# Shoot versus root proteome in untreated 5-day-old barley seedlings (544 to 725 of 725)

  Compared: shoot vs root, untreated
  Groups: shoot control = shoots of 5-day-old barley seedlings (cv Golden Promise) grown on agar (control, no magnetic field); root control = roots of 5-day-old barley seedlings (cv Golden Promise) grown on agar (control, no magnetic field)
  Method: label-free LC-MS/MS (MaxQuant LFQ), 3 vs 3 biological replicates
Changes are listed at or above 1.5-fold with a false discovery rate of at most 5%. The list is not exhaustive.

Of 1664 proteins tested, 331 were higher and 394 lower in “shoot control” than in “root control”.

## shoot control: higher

| Id | Description | Factor |
| --- | --- | --- |
| F2D643 | Predicted protein | 2× |
| F2DR19 | Histidinol dehydrogenase, chloroplastic | 2× |
| A0A287XVJ9 | Uncharacterized protein | 2× |
| A0A287UG69 | Uncharacterized protein | 2× |
| A0A287PWF1 | Uncharacterized protein | 1.9× |
| A0A287J334 | acetylglutamate kinase | 1.9× |
| J7GP58 | Sucrose:fructan 6-fructosyltransferase | 1.9× |
| A0A287LD63 | Uncharacterized protein | 1.9× |
| A0A287U458 | Uncharacterized protein | 1.9× |
| F2CSF1 | glycerophosphodiester phosphodiesterase | 1.9× |
| M0VNQ2 | adenylyl-sulfate reductase (glutathione) | 1.9× |
| A0A287VK33 | Uncharacterized protein | 1.9× |
| A0A287ITA6 | Polyadenylate-binding protein | 1.9× |
| A0A287TKM2 | Uncharacterized protein | 1.9× |
| F2DGW5 | Endoglucanase | 1.9× |
| A0A287R987 | Uncharacterized protein | 1.9× |
| F2DSV5 | Predicted protein | 1.9× |
| A0A287W0U0 | Uncharacterized protein | 1.9× |
| M0Z0Z6 | Uncharacterized protein | 1.9× |
| A0A287GJR4 | Uncharacterized protein | 1.9× |
| M0VI12 | Uncharacterized protein | 1.9× |
| A0A287WWA1 | Uncharacterized protein | 1.8× |
| F2CYT1 | Predicted protein | 1.8× |
| A0A287FZE3 | Beta-hexosaminidase | 1.8× |
| M0VRE1 | Uncharacterized protein | 1.8× |
| A0A287H1T5 | Glucose-6-phosphate 1-dehydrogenase | 1.8× |
| A0A287JNZ5 | Anamorsin homolog | 1.8× |
| F2D4N5 | 4-hydroxy-7-methoxy-3-oxo-3,4-dihydro-2H-1,4-benzoxazin-2-yl glucosidebeta-D-glucosidase | 1.8× |
| A0A287X4S1 | Uncharacterized protein | 1.8× |
| F2DMW2 | Predicted protein | 1.8× |
| A0A287T1H6 | Uncharacterized protein | 1.8× |
| A0A287E2Q8 | Uncharacterized protein | 1.8× |
| A0A287V4M4 | Uncharacterized protein | 1.8× |
| A0A287MCN0 | Uncharacterized protein | 1.8× |
| F2DVE5 | shikimate dehydrogenase (NADP(+)) | 1.8× |
| F2DE91 | Predicted protein | 1.8× |
| A0A287HTR4 | Uncharacterized protein | 1.8× |
| A0A287FS53 | Uncharacterized protein | 1.7× |
| M0X2A8 | Methyltransferase | 1.7× |
| A0A287WS67 | Uncharacterized protein | 1.7× |
| M0YUL2 | Uncharacterized protein | 1.7× |
| M0V0J0 | Aspartate aminotransferase | 1.7× |
| M0YM33 | Uncharacterized protein | 1.7× |
| A0A287FPI1 | Uncharacterized protein | 1.7× |
| A0A287R126 | Homoserine dehydrogenase | 1.7× |
| M0YIZ9 | Uncharacterized protein | 1.7× |
| A0A287E6K3 | Uncharacterized protein | 1.7× |
| A0A287P9B4 | Uncharacterized protein | 1.7× |
| A0A287SEZ9 | Uncharacterized protein | 1.7× |
| A0A287WF55 | Uncharacterized protein | 1.7× |
| F2D2C4 | Predicted protein | 1.7× |
| A0A287U0C3 | Uncharacterized protein | 1.7× |
| A0A287NZ37 | Uncharacterized protein | 1.7× |
| A0A287TVE0 | Fumarylacetoacetase | 1.7× |
| Q9XEI3 | Beta-D-glucan exohydrolase isoenzyme ExoI | 1.7× |
| A0A287GW56 | Pyruvate dehydrogenase E1 component subunit alpha | 1.7× |
| LOC123443424 | Predicted protein | 1.7× |
| A0A287X1F5 | Uncharacterized protein | 1.7× |
| A0A287U7I2 | Uncharacterized protein | 1.6× |
| A0A287UVI1 | Uncharacterized protein | 1.6× |
| F2DHV6 | Co-chaperone protein p23 | 1.6× |
| A0A287L8J4 | Pyruvate kinase | 1.6× |
| LOC123426398 | Predicted protein | 1.6× |
| A0A287TKR3 | Uncharacterized protein | 1.6× |
| A0A287MGR1 | Uncharacterized protein | 1.6× |
| M0WW19 | Xylose isomerase | 1.6× |
| LOC123445656 | Predicted protein | 1.6× |
| M0Z170 | Uncharacterized protein | 1.6× |
| F2DFQ8 | 40S ribosomal protein S3a | 1.6× |
| A0A287Q0F0 | rRNA N-glycosidase | 1.6× |
| A0A287VB41 | Uncharacterized protein | 1.6× |
| A0A287UZC3 | Eukaryotic translation initiation factor 3 subunit G | 1.6× |
| A0A287NSG0 | Inositol-1-monophosphatase | 1.6× |
| M0X1K4 | Plasma membrane intrinsic protein | 1.6× |
| A0A287IXZ5 | Uncharacterized protein | 1.5× |
| A0A287HT99 | Uncharacterized protein | 1.5× |
| A0A287L247 | Uncharacterized protein | 1.5× |
| LOC123411501 | Predicted protein | 1.5× |
| F2D9D7 | Predicted protein | 1.5× |
| M0V3P7 | Uncharacterized protein | 1.5× |
| A0A287S9N1 | Pyruvate dehydrogenase E1 component subunit beta | 1.5× |
| A0A287PXN4 | Uncharacterized protein | 1.5× |
| F2DX89 | Eukaryotic translation initiation factor 3 subunit J | 1.5× |
| A0A287GP94 | Uncharacterized protein | 1.5× |

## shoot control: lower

| Gene or accession | Name | Factor |
| --- | --- | --- |
| A0A287KS58 | Peroxidase | 1.7× |
| F2E2Z7 | Predicted protein | 1.7× |
| M0Y8I0 | Uncharacterized protein | 1.7× |
| A0A287L871 | Uncharacterized protein | 1.7× |
| A0A287T290 | Uncharacterized protein | 1.6× |
| A0A287E139 | Succinate dehydrogenase [ubiquinone] flavoprotein subunit, mitochondrial | 1.6× |
| A0A287JEY2 | Serine hydroxymethyltransferase | 1.6× |
| F2E542 | Predicted protein | 1.6× |
| A0A287MYC1 | Aminopeptidase | 1.6× |
| F2D5Z0 | UDP-glucuronate decarboxylase | 1.6× |
| A0A287SHQ9 | Uncharacterized protein | 1.6× |
| A0A287E5H0 | Uncharacterized protein | 1.6× |
| A0A287GCS1 | Uncharacterized protein | 1.6× |
| M0YT83 | Enoyl-CoA hydratase | 1.6× |
| A0A287JXM2 | Fructose-bisphosphate aldolase | 1.6× |
| M0WV50 | Annexin | 1.6× |
| A0A287R1Y5 | Uncharacterized protein | 1.6× |
| LOC123444818 | Uricase | 1.6× |
| A0A287WXL5 | Uncharacterized protein | 1.6× |
| M0Z110 | Uncharacterized protein | 1.6× |
| A0A287E5I8 | Uncharacterized protein | 1.6× |
| A0A287DTW2 | Uncharacterized protein | 1.6× |
| LOC123426156 | Thioredoxin | 1.6× |
| F2CSP9 | Predicted protein | 1.6× |
| A0A287GA50 | Phosphotransferase | 1.6× |
| M0V9A9 | Uncharacterized protein | 1.6× |
| A0A287GAU2 | Uncharacterized protein | 1.6× |
| A0A287P8I4 | Uncharacterized protein | 1.5× |
| M0VF49 | 6-phosphogluconate dehydrogenase, decarboxylating | 1.5× |
| A0A287ITX4 | Isocitrate dehydrogenase | 1.5× |
| A0A287PKZ8 | Uncharacterized protein | 1.5× |
| F2D8E6 | Predicted protein | 1.5× |
| A0A287RVV2 | Pyruvate dehydrogenase E1 component subunit beta | 1.5× |
| M0YVZ4 | Uncharacterized protein | 1.5× |
| M0XN08 | Mitochondrial Rho GTPase | 1.5× |
| A0A287QTB3 | Uncharacterized protein | 1.5× |

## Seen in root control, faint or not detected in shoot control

| Id | Protein name | Replicates detected |
| --- | --- | --- |
| A0A287XKW2 | Uncharacterized protein | 3/3 |
| A0A287SVP4 | Uncharacterized protein | 3/3 |
| A0A287QRY6 | Eukaryotic translation initiation factor 5A | 3/3 |
| A0A287S6Q3 | Uncharacterized protein | 3/3 |
| M0V589 | Uncharacterized protein | 3/3 |
| A0A287LCN4 | Serine/threonine-protein phosphatase | 3/3 |
| F2EHT0 | Predicted protein | 3/3 |
| M0Y5J8 | Uncharacterized protein | 3/3 |
| M0XMW5 | Uncharacterized protein | 3/3 |
| A0A287MG61 | Uncharacterized protein | 3/3 |
| A0A287FZJ4 | Uncharacterized protein | 3/3 |
| M0X4P9 | Uncharacterized protein | 3/3 |
| A0A287WF61 | Uncharacterized protein | 3/3 |
| F2CRR9 | Predicted protein | 3/3 |
| A0A287MFR9 | Uncharacterized protein | 3/3 |
| A0A287ESV3 | Carboxypeptidase | 3/3 |
| M0W7B5 | Conserved oligomeric Golgi complex subunit 7 | 3/3 |
| F2DC93 | Ubiquitin carboxyl-terminal hydrolase | 3/3 |
| A0A287DUD2 | Phosphotransferase | 3/3 |
| LOC123449744 | Methyltransferase | 3/3 |
| A0A287KZ55 | Uncharacterized protein | 3/3 |
| A0A287LJH4 | Uncharacterized protein | 3/3 |
| A0A287GV06 | VWFA domain-containing protein | 3/3 |
| A0A287L036 | Uncharacterized protein | 3/3 |
| F2CUY0 | Predicted protein | 3/3 |
| A0A287XV90 | Uncharacterized protein | 3/3 |
| M0XIX8 | Uncharacterized protein | 3/3 |
| A0A287GH87 | Uncharacterized protein | 3/3 |
| A0A287L3D2 | Uncharacterized protein | 3/3 |
| M0WC94 | Uncharacterized protein | 3/3 |
| UGT | Glycosyltransferase | 3/3 |
| A0A287Q332 | Uncharacterized protein | 3/3 |
| A0A287S0I1 | Uncharacterized protein | 3/3 |
| A0A287F9E0 | Uncharacterized protein | 3/3 |
| F2CQM6 | Predicted protein | 3/3 |
| M0WRX0 | cinnamyl-alcohol dehydrogenase | 3/3 |
| A0A287SVN9 | Uncharacterized protein | 3/3 |
| A0A287T256 | Uncharacterized protein | 3/3 |
| A0A287FWX2 | Uncharacterized protein | 3/3 |
| A0A287LA59 | Uncharacterized protein | 3/3 |
| A0A287XHN4 | Glycosyltransferase | 3/3 |
| hir4 | Hypersensitive-induced reaction protein 4 | 3/3 |
| A0A287XLY2 | Glycosyltransferase | 3/3 |
| A0A287WYP7 | Non-lysosomal glucosylceramidase | 3/3 |
| A0A287RZ66 | Uncharacterized protein | 3/3 |
| A0A287JGL9 | Uncharacterized protein | 3/3 |
| A0A287I0G8 | Uncharacterized protein | 3/3 |
| A0A287SU84 | Uncharacterized protein | 3/3 |
| A0A287TPX9 | Uncharacterized protein | 3/3 |
| A0A287WC09 | Uncharacterized protein | 3/3 |
| A0A287ISP9 | Uncharacterized protein | 3/3 |
| A0A287PBN4 | Uncharacterized protein | 3/3 |
| M0ZCK2 | Uncharacterized protein | 3/3 |
| A0A287Q7M4 | Uncharacterized protein | 3/3 |
| A0A287FX76 | Uncharacterized protein | 3/3 |
| M0YYB3 | Uncharacterized protein | 3/3 |
| A0A287SP04 | Uncharacterized protein | 3/3 |
| LOC123410021 | Predicted protein | 3/3 |
| M0V770 | Laccase | 3/3 |
| F2CPQ5 | Predicted protein | 3/3 |
| M0VIX1 | Uncharacterized protein | 3/3 |
| A0A287ITU2 | Uncharacterized protein | 3/3 |